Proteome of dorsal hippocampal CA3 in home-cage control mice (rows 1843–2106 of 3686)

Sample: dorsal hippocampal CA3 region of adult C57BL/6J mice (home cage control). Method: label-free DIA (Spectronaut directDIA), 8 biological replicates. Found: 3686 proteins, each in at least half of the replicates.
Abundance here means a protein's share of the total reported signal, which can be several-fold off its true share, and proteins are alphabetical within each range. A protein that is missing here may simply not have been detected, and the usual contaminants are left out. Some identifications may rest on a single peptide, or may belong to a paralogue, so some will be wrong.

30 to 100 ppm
* Abce1 [P61222]
* Abhd14b [Q8VCR7]
* Abracl [Q4KML4]
* Actr1a [P61164]
* Agpat3 [Q9D517]
* Agpat4 [Q8K4X7]
* Ajm1 [A2AJA9]
* Alad [P10518]
* Alyref [O08583]
* Anxa2 [P07356]
* Apbb1 [Q9QXJ1]
* Arfgef1 [G3X9K3]
* Arhgef10 [Q8C033]
* Arhgef9 [Q3UTH8]
* Armc10 [Q9D0L7]
* Armc8 [Q9DBR3]
* Asah1 [Q9WV54]
* Asns [Q61024]
* Asphd2 [Q80VP9]
* Atat1 [Q8K341]
* Atcay [Q8BHE3]
* Atg3 [Q9CPX6]
* Atp6v1g2 [Q9WTT4]
* Atpaf1 [Q811I0]
* Bcas3 [Q8CCN5]
* Begain [Q68EF6]
* Brox [Q8K2Q7]
* Brsk1 [Q5RJI5]
* Bzw1 [Q9CQC6]
* C1qa [P98086]
* Cacng2 [O88602]
* Calb2 [Q08331]
* Camsap3 [Q80VC9]
* Caprin1 [Q60865]
* Capza1 [P47753]
* Cbs [Q91WT9]
* Cd99l2 [Q8BIF0]
* Cdh2 [P15116]
* Cep170b [Q80U49]
* Cers1 [P27545]
* Chmp5 [Q9D7S9]
* Chp1 [P61022]
* Clip1 [Q922J3]
* Clns1a [Q61189]
* Clptm1 [Q8VBZ3]
* Clvs1 [Q9D4C9]
* Cmbl [Q8R1G2]
* Cnpy2 [Q9QXT0]
* Coq3 [Q8BMS4]
* Cpm [Q80V42]
* Cpsf7 [Q8BTV2]
* Crbn [Q8C7D2]
* Crip2 [Q9DCT8]
* Csnk1a1 [Q8BK63]
* Csnk1d [Q9DC28]
* Cul2 [Q9D4H8]
* Cyb5a [P56395]
* Cygb [Q9CX80]
* Cyld [Q80TQ2]
* Cyp46a1 [Q9WVK8]
* Ddah2 [Q99LD8]
* Dek [Q7TNV0]
* Dhodh [O35435]
* Dhx15 [O35286]
* Dip2a [Q8BWT5]
* Diras1 [Q91Z61]
* Dnajc11 [Q5U458]
* Dnm2 [P39054]
* Dpp3 [Q99KK7]
* Eea1 [Q8BL66]
* Efnb3 [O35393]
* Eif3d [O70194]
* Eif3k [Q9DBZ5]
* Eif4a3 [Q91VC3]
* Eif4g3 [Q80XI3]
* Eif5 [P59325]
* Eif6 [O55135]
* Elp3 [Q9CZX0]
* Emc1 [Q8C7X2]
* Epg5 [Q80TA9]
* Erc1 [Q99MI1]
* Eri3 [Q8C460]
* Ermn [Q5EBJ4]
* Ethe1 [Q9DCM0]
* Exoc2 [Q9D4H1]
* Exoc4 [O35382]
* Faim2 [Q8K097]
* Fam120c [Q8C3F2]
* Fam136a [Q9CR98]
* Fam171a2 [A2A699]
* Fkbp1b [Q9Z2I2]
* Frrs1l [B1AXV0]
* Fry [E9Q8I9]
* Ftl1 [P29391]
* Fubp1 [Q91WJ8]
* Fyn [P39688]
* Gabra1 [P62812]
* Gabrg2 [P22723]
* Gfm1 [Q8K0D5]
* Gga1 [Q8R0H9]
* Gga3 [Q8BMI3]
* Ggps1 [Q9WTN0]
* Ghitm [Q91VC9]
* Gmppa [Q922H4]
* Gpt [Q8QZR5]
* Gripap1 [Q8VD04]
* Grm3 [Q9QYS2]
* Grm7 [Q68ED2]
* Hcfc1 [Q61191]
* Hint3 [Q9CPS6]
* Hip1r [Q9JKY5]
* Hmgcl [P38060]
* Hnrnpf [Q9Z2X1]
* Hnrnpll [Q921F4]
* Hook3 [Q8BUK6]
* Htra1 [Q9R118]
* Htra2 [Q9JIY5]
* Itm2c [Q91VK4]
* Itpr1 [P11881]
* Itsn1 [Q9Z0R4]
* Jpt1 [P97825]
* Katnal1 [Q8K0T4]
* Kcnj10 [Q9JM63]
* Kctd16 [Q5DTY9]
* Kiaa1549 [Q68FD9]
* Kifap3 [P70188]
* Klhl22 [Q99JN2]
* Lactb [Q9EP89]
* Larp1 [Q6ZQ58]
* Lasp1 [Q61792]
* Map2k2 [Q63932]
* Map7d2 [A2AG50]
* Mblac2 [Q8BL86]
* Micu1 [Q8VCX5]
* Mras [O08989]
* Mrpl12 [Q9DB15]
* Myh14 [Q6URW6]
* Myo6 [Q64331]
* Naa15 [Q80UM3]
* Nadk2 [Q8C5H8]
* Nans [Q99J77]
* Ndufab1 [Q9CR21]
* Nedd4 [P46935]
* Nell2 [Q61220]
* Nf1 [Q04690]
* Nipsnap3b [Q9CQE1]
* Nit2 [Q9JHW2]
* Nlgn2 [Q69ZK9]
* Nmral1 [Q8K2T1]
* Nova1 [Q9JKN6]
* Npc2 [Q9Z0J0]
* Nras [P08556]
* Nsmf [Q99NF2]
* Nudt9 [Q8BVU5]
* Nwd2 [Q6P5U7]
* Olfm1 [O88998]
* Pabpn1 [Q8CCS6]
* Pcyox1l [Q8C7K6]
* Pdap1 [Q3UHX2]
* Pdk1 [Q8BFP9]
* Pdpk1 [Q9Z2A0]
* Pdxdc1 [Q99K01]
* Pfdn1 [Q9CWM4]
* Pfdn6 [Q03958]
* Pgm3 [Q9CYR6]
* Phpt1 [Q9DAK9]
* Pithd1 [Q8BWR2]
* Pitpnc1 [Q8K4R4]
* Plbd2 [Q3TCN2]
* Plch2 [A2AP18]
* Plppr2 [Q8VCY8]
* Plppr3 [Q7TPB0]
* Pmm1 [O35621]
* Pmpca [Q9DC61]
* Ppp1r12a [Q9DBR7]
* Ppp6c [Q9CQR6]
* Ppp6r2 [Q8R3Q2]
* Pptc7 [Q6NVE9]
* Prkaa1 [Q5EG47]
* Prkacb [P68181]
* Prmt5 [Q8CIG8]
* Prnp [P04925]
* Prodh [Q9WU79]
* Prpf19 [Q99KP6]
* Prune1 [Q8BIW1]
* Psma8 [Q9CWH6]
* Psmd12 [Q9D8W5]
* Psme1 [P97371]
* Ptma [P26350]
* Purg [Q8R4E6]
* Pycr2 [Q922Q4]
* Rab12 [P35283]
* Rab3gap1 [Q80UJ7]
* Rab9a [Q9R0M6]
* Rap1gap [A2ALS5]
* Rbbp9 [O88851]
* Rbm8a [Q9CWZ3]
* Reep5 [Q60870]
* Rftn2 [Q8CHX7]
* Rgs7bp [Q8BQP9]
* Rnmt [Q9D0L8]
* Rnps1 [Q99M28]
* Rras2 [P62071]
* Rtn4ip1 [Q924D0]
* Sar1a [P36536]
* Sarnp [Q9D1J3]
* Sdc4 [O35988]
* Sdcbp [O08992]
* Sec13 [Q9D1M0]
* Serbp1 [Q9CY58]
* Sf1 [Q64213]
* Sh3glb1 [Q9JK48]
* Slc25a1 [Q8JZU2]
* Slc25a46 [Q9CQS4]
* Slc25a51 [Q5HZI9]
* Slc30a1 [Q60738]
* Slc4a10 [Q5DTL9]
* Slk [O54988]
* Snap29 [Q9ERB0]
* Snx5 [Q9D8U8]
* Sort1 [Q6PHU5]
* Srgap2 [Q91Z67]
* Srpk2 [O54781]
* Srrm2 [Q8BTI8]
* Stoml2 [Q99JB2]
* Strip1 [Q8C079]
* Stt3a [P46978]
* Synj2bp [Q9D6K5]
* Tbc1d8b [A3KGB4]
* Tcea1 [P10711]
* Tceal3 [Q8R0A5]
* Tecr [Q9CY27]
* Tfam [P40630]
* Tfrc [Q62351]
* Thbs4 [Q9Z1T2]
* Them6 [Q80ZW2]
* Tmem160 [Q9D938]
* Tmem43 [Q9DBS1]
* Tpd52 [Q62393]
* Tpd52l2 [Q9CYZ2]
* Tpm2 [P58774]
* Tra2b [P62996]
* Trap1 [Q9CQN1]
* Trappc6b [Q9D289]
* Trim46 [Q7TNM2]
* Tsg101 [Q61187]
* Tusc2 [Q9WVF8]
* Txndc12 [Q9CQU0]
* Txndc5 [Q91W90]
* U2af2 [P26369]
* Uba5 [Q8VE47]
* Ubap2l [Q80X50]
* Ube2v2 [Q9D2M8]
* Ube3a [O08759]
* Ubl4a [P21126]
* Ubr4 [A2AN08]
* Uchl5 [Q9WUP7]
* Ufm1 [P61961]
* Uggt1 [Q6P5E4]
* Usp7 [Q6A4J8]
* Vps18 [Q8R307]
* Vps50 [Q8CI71]
* Wdr45 [Q91VM3]
* Wdr54 [Q9R0D8]